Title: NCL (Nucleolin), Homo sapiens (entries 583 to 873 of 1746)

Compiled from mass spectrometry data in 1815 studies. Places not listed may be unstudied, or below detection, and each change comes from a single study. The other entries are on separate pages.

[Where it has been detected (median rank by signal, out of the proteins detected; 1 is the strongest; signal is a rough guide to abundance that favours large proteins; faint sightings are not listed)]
* RERF-LC-KJ cells | no. 110 of 3300 (1 study)
* hepatic stellate cells | no. 160 of 6400 (1 study)
* naive pluripotent stem cells | no. 130 of 4300 (1 study)
* dental pulp stem cells | no. 130 of 4400 (1 study)
* pancreatic tumor | no. 150 of 5100 (4 studies, 73 to 270)
* urothelial tumoroids | no. 130 of 3800 (1 study)
* LM3 cells | no. 150 of 5300 (1 study)
* skin mast cells | no. 110 of 2900 (1 study)
* cardiac endothelial cells | no. 190 of 8400 (1 study)
* neuroblastoma cells | no. 83 of 1600 (3 studies, 17 to 120)
* iPSC-derived astrocytes | no. 170 of 6800 (4 studies, 130 to 250)
* skeletal muscle organoids | no. 64 of 920 (1 study)
* cortex-derived Silk-Ovarioids | no. 51 of 580 (1 study)
* granulosa cells | no. 140 of 4000 (4 studies, 87 to 280)
* patient-derived tumoroids | no. 170 of 6600 (1 study)
* pelvis | no. 160 of 5400 (1 study)
* prostate tumor xenograft | no. 83 of 1500 (1 study)
* acute myeloid leukemia cells | no. 140 of 4300 (1 study)
* coronary artery smooth muscle cells | no. 130 of 3600 (2 studies, 120 to 140)
* pancreatic β-like cell spheroids | no. 110 of 2400 (1 study)
* striatum | no. 64 of 840 (1 study)
* bronchial epithelial cells | no. 140 of 3700 (3 studies, 48 to 420)
* dermal fibroblasts | no. 160 of 5300 (10 studies, middle half 140 to 230)
* mesenchymal stem cells | no. 150 of 4800 (4 studies, 50 to 340)
* RCC4 cells | no. 180 of 6300 (1 study)
* lateral ganglionic eminence | no. 62 of 770 (1 study)
* pancreatic ductal adenocarcinoma xenograft (Homo sapiens with Mus musculus) | no. 120 of 2800 (1 study)
* endometrial organoids | no. 74 of 1100 (1 study)
* iPSC-derived neural stem cells (Homo sapiens with Zika virus) | no. 88 of 1500 (1 study)
* trophoblast stem cells | no. 160 of 5200 (2 studies, 87 to 240)
* oral squamous cell carcinoma tissue | no. 94 of 1700 (1 study)
* iPSC-derived dopaminergic neurons | no. 210 of 8800 (1 study)
* SGBS preadipocytes | no. 120 of 2600 (1 study)
* BJ fibroblasts | no. 120 of 2500 (1 study)
* monocytes | no. 120 of 2900 (4 studies, 67 to 410)
* ascending colon | no. 110 of 2300 (1 study)
* colon | no. 120 of 2700 (11 studies, middle half 87 to 210)
* blood outgrowth endothelial cells | no. 210 of 8300 (1 study)
* MSTO-211H spheroids | no. 45 of 360 (1 study)
* myotubes | no. 120 of 2500 (3 studies, 91 to 190)
* myoblasts | no. 120 of 2700 (2 studies, 75 to 170)
* WM989-A6-G3 cells | no. 40 of 280 (1 study)
* osteoblasts | no. 200 of 7100 (1 study)
* intestinal epithelial cell monolayers | no. 180 of 5500 (1 study)
* iPSC-derived cortical neurons | no. 180 of 5500 (2 studies, 84 to 270)
* prostate cancer organoids | no. 200 of 7100 (1 study)
* MO3.13 cells | no. 110 of 2000 (3 studies, 14 to 620)
* lung tumor | no. 170 of 4700 (5 studies, 83 to 350)
* HMEC-1 cells | no. 140 of 3300 (1 study)
* ileum | no. 150 of 3500 (1 study)
* testicular peritubular cells | no. 130 of 2600 (2 studies, 89 to 160)
* SNU-475 cells | no. 80 of 1000 (1 study)
* upper respiratory tract swabs (Homo sapiens with Severe acute respiratory syndrome coronavirus 2) | no. 87 of 1200 (1 study)
* U-87 MG cells | no. 180 of 5200 (4 studies, 39 to 1100)
* bone marrow-derived mesenchymal stromal cells | no. 64 of 650 (1 study)
* breast tumor | no. 140 of 3200 (9 studies, middle half 81 to 180)
* Huh7 cells (Homo sapiens with Zika virus) | no. 110 of 1800 (1 study)
* pheochromocytoma cells | no. 150 of 3600 (1 study)
* HFF-1 cells (Homo sapiens with Monkeypox virus) | no. 140 of 3000 (1 study)
* pelvis bone marrow | no. 190 of 5500 (1 study)
* A549-ACE2 cells (Homo sapiens with Severe acute respiratory syndrome-related coronavirus) | no. 200 of 5700 (1 study)
* pancreatic stellate cells | no. 130 of 2600 (2 studies, 60 to 210)
* myoblasts (Homo sapiens with Zika virus) | no. 150 of 3300 (1 study)
* induced hepatocytes | no. 200 of 5900 (1 study)
* glioblastoma tumor | no. 150 of 3100 (1 study)
* QH cells | no. 160 of 3500 (1 study)
* craniopharyngioma | no. 160 of 3600 (1 study)
* hTERT-BJ-5ta fibroblasts | no. 130 of 2300 (1 study)
* alveolar type 2 epithelial cells | no. 140 of 2600 (1 study)
* olfactory mucosa | no. 150 of 3300 (1 study)
* iPSC-derived endothelial cells | no. 220 of 6700 (1 study)
* epidermis of skin equivalent | no. 160 of 3700 (1 study)
* bone marrow stromal cells | no. 140 of 2800 (2 studies, 87 to 200)
* brown adipocytes | no. 150 of 3100 (1 study)
* cardiac fibroblasts | no. 150 of 3200 (2 studies, 120 to 180)
* iPSC-derived midbrain dopaminergic neurons | no. 220 of 6800 (2 studies, 170 to 280)
* lung | no. 150 of 3100 (11 studies, middle half 100 to 250)
* tumor-associated macrophages | no. 190 of 4700 (2 studies, 74 to 300)
* HCCLM3 cells | no. 210 of 5800 (1 study)
* QBI-293 cells | no. 230 of 7000 (1 study)
* pancreatic stroma | no. 120 of 2000 (1 study)
* honeycomb cyst airway | no. 170 of 3500 (1 study)
* kidney tubulointerstitium | no. 230 of 6800 (1 study)
* bone marrow mesenchymal stromal cells | no. 200 of 4800 (2 studies, 190 to 200)
* thyroid gland | no. 180 of 4000 (3 studies, 120 to 280)
* keratinocytes | no. 180 of 4100 (6 studies, 56 to 270)
* BEAS-2B cells | no. 140 of 2500 (3 studies, 30 to 170)
* vertebra bone marrow | no. 210 of 5400 (1 study)
* teratoma | no. 160 of 3400 (1 study)
* tumor interstitial fluid | no. 100 of 1400 (2 studies, 46 to 160)
* iPSC-derived macrophages | no. 190 of 4500 (4 studies, 120 to 390)
* liver microtissues | no. 100 of 1300 (1 study)
* diffuse intrinsic pontine glioma cells | no. 150 of 2600 (1 study)
* colon goblet cells | no. 240 of 6800 (1 study)
* oral squamous cell carcinoma | no. 200 of 4600 (1 study)
* gingival fibroblasts (Homo sapiens with Human alphaherpesvirus 1) | no. 220 of 5200 (1 study)
* lung microvascular endothelial cells | no. 210 of 4600 (1 study)
* frontal lobe | no. 170 of 3000 (1 study)
* meningioma | no. 100 of 1100 (3 studies, 82 to 160)
* adipose-derived stem cells | no. 180 of 3100 (1 study)
* head and neck squamous cell carcinoma tumor | no. 310 of 9200 (1 study)
* esophagus | no. 170 of 2800 (6 studies, 110 to 850)
* breast | no. 160 of 2300 (6 studies, 59 to 420)
* SK-MEL-239 cells | no. 230 of 4700 (1 study)
* ovary | no. 200 of 3600 (2 studies, 100 to 300)
* MDA-MB-415 cells | no. 210 of 4000 (1 study)
* rectal cancer | no. 210 of 4000 (1 study)
* melanoma tumor | no. 180 of 2700 (1 study)
* pancreas | no. 200 of 3600 (6 studies, 98 to 290)
* HCC1937 cells | no. 220 of 4100 (1 study)
* HCA2 fibroblasts | no. 150 of 2000 (1 study)
* iPSC-derived neural stem cells | no. 130 of 1500 (1 study)
* Huh-7 Lunet cells | no. 180 of 2700 (1 study)
* jejunal enteroids | no. 280 of 6700 (1 study)
* decidua | no. 150 of 1900 (1 study)
* dorsal subventricular zone | no. 96 of 770 (1 study)
* kidney cortex | no. 190 of 3100 (3 studies, 73 to 510)
* mitral valve | no. 150 of 1900 (2 studies, 120 to 180)
* HK-2 cells | no. 240 of 4600 (2 studies, 150 to 320)
* tonsil | no. 210 of 3600 (2 studies, 100 to 320)
* pleura | no. 260 of 5500 (1 study)
* skeletal muscle myotubes | no. 210 of 3400 (2 studies, 140 to 280)
* HCT-15 cells | no. 270 of 5900 (2 studies, 29 to 520)
* SiHa cells | no. 140 of 1400 (1 study)
* PANC-1 and stellate cell co-culture | no. 170 of 2200 (1 study)
* subplate | no. 100 of 830 (1 study)
* iPSC-derived microglia | no. 250 of 4800 (4 studies, 80 to 490)
* distal colon | no. 140 of 1600 (1 study)
* 3D intestinal model (Homo sapiens with Entamoeba histolytica) | no. 130 of 1200 (1 study)
* Tig120 fibroblasts | no. 220 of 3500 (1 study)
* monocyte-derived mature dendritic cells (Homo sapiens with Human alphaherpesvirus 2) | no. 230 of 3900 (1 study)
* cytotrophoblast progenitor cells | no. 200 of 2900 (1 study)
* paraganglioma | no. 220 of 3500 (1 study)
* foreskin fibroblasts | no. 200 of 3000 (3 studies, 90 to 280)
* nasal mucosa | no. 180 of 2400 (2 studies, 82 to 290)
* cerebellum | no. 230 of 3700 (4 studies, 190 to 420)
* gingiva | no. 140 of 1400 (1 study)
* cerebellar white matter | no. 110 of 890 (1 study)
* chorionic villi | no. 130 of 1100 (2 studies, 120 to 130)
* proximal colon | no. 150 of 1600 (1 study)
* placental villi | no. 220 of 3200 (1 study)
* monocyte-derived dendritic cells | no. 180 of 2100 (1 study)
* skin | no. 170 of 2000 (15 studies, middle half 130 to 240)
* esophageal epithelium | no. 200 of 2500 (1 study)
* iPSC-derived neural stem cells (Homo sapiens with Dengue virus) | no. 150 of 1500 (1 study)
* lymph | no. 63 of 250 (1 study)
* meibomian gland carcinoma cells | no. 240 of 3800 (1 study)
* liver spheroids | no. 240 of 3700 (2 studies, 170 to 310)
* mature monocyte-derived dendritic cells (Homo sapiens with human herpesvirus 2) | no. 250 of 3800 (1 study)
* colon mucosa | no. 240 of 3700 (4 studies, 110 to 300)
* uterine fluid | no. 200 of 2400 (1 study)
* Huh7 cells (Homo sapiens with Poliovirus) | no. 170 of 1800 (1 study)
* hepatic progenitor cells | no. 240 of 3400 (1 study)
* cardiac organoids | no. 290 of 5200 (2 studies, 280 to 310)
* CD4+ CAR-T cells | no. 290 of 5100 (1 study)
* high-grade glioma | no. 240 of 3500 (2 studies, 140 to 340)
* microglia | no. 350 of 7200 (1 study)
* placenta | no. 170 of 1600 (3 studies, 63 to 170)
* 3D intestinal model | no. 140 of 1100 (1 study)
* differentiated SH-SY5Y cells | no. 150 of 1300 (1 study)
* NCI-H660 cells | no. 410 of 9500 (1 study)
* monocyte-derived mature dendritic cells (Homo sapiens with Human alphaherpesvirus 1) | no. 260 of 3900 (1 study)
* vertebral bone | no. 80 of 360 (1 study)
* retina | no. 270 of 4100 (2 studies, 100 to 440)
* prostate | no. 220 of 2500 (5 studies, 95 to 470)
* spinal cord | no. 120 of 820 (1 study)
* monocyte-derived mature dendritic cells | no. 280 of 3900 (1 study)
* urinary bladder | no. 250 of 3100 (2 studies, 190 to 300)
* chorionic villus | no. 120 of 680 (1 study)
* neutrophils | no. 240 of 2900 (5 studies, 69 to 780)
* HepaRG cells | no. 220 of 2200 (3 studies, 120 to 260)
* skin organoid epidermis | no. 390 of 7100 (1 study)
* cerebral cortex | no. 320 of 4600 (6 studies, 92 to 580)
* bone marrow mesenchymal progenitor cells | no. 280 of 3500 (1 study)
* MCF7-TR cells | no. 170 of 1300 (1 study)
* glioblastoma stem cells | no. 260 of 2900 (2 studies, 220 to 290)
* iris | no. 250 of 2800 (1 study)
* mature monocyte-derived dendritic cells (Homo sapiens with human herpesvirus 1) | no. 290 of 3800 (1 study)
* placental villi (Homo sapiens with Zika virus) | no. 270 of 3200 (1 study)
* small airway | no. 240 of 2600 (1 study)
* primary hepatocytes | no. 340 of 4900 (3 studies, 310 to 590)
* articular chondrocytes | no. 300 of 4000 (2 studies, 300 to 310)
* articular cartilage | no. 310 of 3800 (2 studies, 220 to 400)
* mature monocyte-derived dendritic cells | no. 310 of 3800 (1 study)
* glioma stem cells | no. 420 of 7000 (3 studies, 33 to 500)
* pancreatic tumor stroma | no. 220 of 1900 (1 study)
* infrarenal aorta | no. 250 of 2300 (1 study)
* bile duct | no. 270 of 2800 (2 studies, 200 to 350)
* terminal ileum | no. 200 of 1500 (1 study)
* coronary artery | no. 160 of 880 (1 study)
* circulating osteoprogenitor cells | no. 280 of 2900 (1 study)
* skull bone marrow | no. 350 of 4300 (1 study)
* hippocampal graft (Homo sapiens with Mus musculus) | no. 470 of 7600 (1 study)
* monocyte-derived macrophages | no. 330 of 3900 (10 studies, middle half 180 to 530)
* HFF cells infected with parasites (Toxoplasma gondii with Homo sapiens) | no. 340 of 4000 (1 study)
* liver | no. 370 of 4700 (21 studies, middle half 290 to 570)
* RT-112 cells | no. 280 of 2600 (2 studies, 95 to 470)
* right atrium | no. 400 of 5200 (2 studies, 360 to 440)
* tubulointerstitium | no. 200 of 1300 (1 study)
* thoracic aorta | no. 470 of 6800 (1 study)
* menstrual blood-derived mesenchymal stem cells | no. 200 of 1300 (1 study)
* dental pulp | no. 170 of 870 (1 study)
* monocytes (Homo sapiens with Zika virus) | no. 310 of 2800 (1 study)
* endometrial stromal cells | no. 200 of 1300 (1 study)
* adrenal gland | no. 460 of 6300 (3 studies, 300 to 1100)
* lung airway cells | no. 230 of 1500 (1 study)
* NUGC-4 cells | no. 290 of 2300 (1 study)
* glomerulus | no. 240 of 1600 (6 studies, 170 to 340)
* bronchial epithelial cells (Homo sapiens with Severe acute respiratory syndrome-related coronavirus) | no. 440 of 5400 (1 study)
* cultured breast cell line | no. 500 of 6900 (1 study)
* amniotic fluid cells | no. 320 of 2700 (1 study)
* fibroblastic foci | no. 270 of 2000 (2 studies, 200 to 340)
* ileal surface epithelium | no. 200 of 1100 (1 study)
* lymph node perfusate | no. 240 of 1500 (1 study)
* skin dermal-epidermal junction | no. 190 of 920 (1 study)
* IMR-90 cells | no. 530 of 7500 (1 study)
* gastric tumor stroma | no. 240 of 1500 (1 study)
* glomeruli | no. 250 of 1600 (3 studies, 170 to 490)
* colon submucosa/wall | no. 340 of 3000 (1 study)
* kidney tubules | no. 440 of 5000 (1 study)
* outer annulus fibrosus | no. 250 of 1500 (1 study)
* jejunal mucosa | no. 510 of 6400 (1 study)
* HFE145 cells | no. 310 of 2400 (1 study)
* sural nerve | no. 200 of 920 (1 study)
* bronchial epithelial cells (Homo sapiens with Severe acute respiratory syndrome coronavirus 2) | no. 470 of 5400 (1 study)
* dermis | no. 310 of 2300 (3 studies, 210 to 620)
* kidney | no. 360 of 3100 (8 studies, middle half 160 to 590)
* macrophages | no. 390 of 3600 (2 studies, 350 to 430)
* sonicate fluid | no. 280 of 1900 (2 studies, 210 to 350)
* intestinal organoid monolayers (Homo sapiens with microbial community) | no. 520 of 6300 (1 study)
* epidermis | no. 290 of 1900 (5 studies, 53 to 360)
* dorsolateral prefrontal cortex | no. 350 of 2800 (1 study)
* organotypic epidermis | no. 550 of 6700 (1 study)
* cultured adipocytes | no. 520 of 6000 (1 study)
* left atrium | no. 500 of 5300 (1 study)
* intracellular in epithelial cells (Pseudomonas aeruginosa with Homo sapiens) | no. 450 of 4200 (1 study)
* MKN45 cells | no. 350 of 2400 (1 study)
* hepatocyte spheroids | no. 400 of 3200 (3 studies, 280 to 490)
* hepatocyte-like cells | no. 400 of 3300 (1 study)
* carotid atherosclerotic plaque | no. 390 of 3000 (2 studies, 310 to 480)
* blood neutrophils | no. 420 of 3500 (10 studies, middle half 390 to 640)
* adrenal medulla | no. 360 of 2400 (1 study)
* epithelium overlying fibroblastic foci | no. 370 of 2500 (1 study)
* jejunal enterocytes | no. 580 of 6200 (1 study)
* mammary gland | no. 230 of 950 (1 study)
* olfactory bulb | no. 420 of 3000 (2 studies, 310 to 540)
* hCMEC/D3 cells | no. 570 of 5500 (2 studies, 29 to 1100)
* meninges | no. 410 of 2800 (2 studies, 330 to 490)
* hepatocytes | no. 470 of 3500 (7 studies, 180 to 600)
* cartilage chondrocytes | no. 440 of 3100 (1 study)
* mural thrombus | no. 340 of 1700 (1 study)
* subcutaneous adipose tissue | no. 450 of 3100 (4 studies, 230 to 650)
* anus | no. 410 of 2600 (1 study)
* cerebellar cortex | no. 280 of 1100 (2 studies, 100 to 450)
* middle temporal gyrus | no. 470 of 3200 (1 study)
* kidney stone | no. 170 of 400 (1 study)
* interventricular septum | no. 620 of 5400 (1 study)
* lung alveoli | no. 350 of 1700 (1 study)
* sensorimotor cortex | no. 480 of 3200 (1 study)
* gingival crevicular fluid (Homo sapiens with microbial community) | no. 430 of 2500 (1 study)
* intestine | no. 440 of 2400 (2 studies, 270 to 610)
* dermal interstitial fluid | no. 320 of 1300 (1 study)
* trigeminal ganglion | no. 440 of 2300 (1 study)
* mature scar | no. 340 of 1400 (1 study)
* brain | no. 630 of 4700 (5 studies, 280 to 830)
* frontal cortex | no. 550 of 3500 (6 studies, 280 to 1300)
* anterior lens capsule | no. 680 of 5500 (1 study)
* muscle-tendon tissue | no. 510 of 3000 (1 study)
* premotor cortex | no. 600 of 3700 (1 study)
* visceral adipose tissue | no. 470 of 2300 (3 studies, 170 to 640)
* stratum corneum | no. 590 of 3500 (1 study)
* nasal secretions | no. 370 of 1400 (1 study)
* adipocytes | no. 620 of 3700 (2 studies, 270 to 970)
* vertebral bone marrow | no. 280 of 760 (1 study)
* epiretinal membrane | no. 350 of 1200 (1 study)
* blood serum | no. 330 of 980 (2 studies, 280 to 370)
* gingival crevicular fluid | no. 310 of 880 (1 study)
* small intestine epithelium | no. 310 of 890 (1 study)
* hippocampus | no. 700 of 4100 (4 studies, 520 to 1200)
* bronchoalveolar lavage fluid | no. 470 of 1800 (5 studies, 290 to 650)
* temporal cortex | no. 770 of 4800 (2 studies, 730 to 800)
* bile | no. 500 of 2000 (2 studies, 460 to 540)
* prefrontal cortex | no. 450 of 1600 (3 studies, 170 to 710)
* thyroid | no. 490 of 1900 (3 studies, 210 to 730)
* motor cortex | no. 630 of 3000 (1 study)
* alveoli | no. 430 of 1400 (1 study)
* skeletal muscle fibers | no. 540 of 2200 (7 studies, 330 to 810)
* occipital cortex | no. 730 of 3800 (1 study)
* brainstem | no. 750 of 4000 (1 study)
* uterosacral ligament | no. 350 of 870 (1 study)
* femoral artery | no. 720 of 3600 (1 study)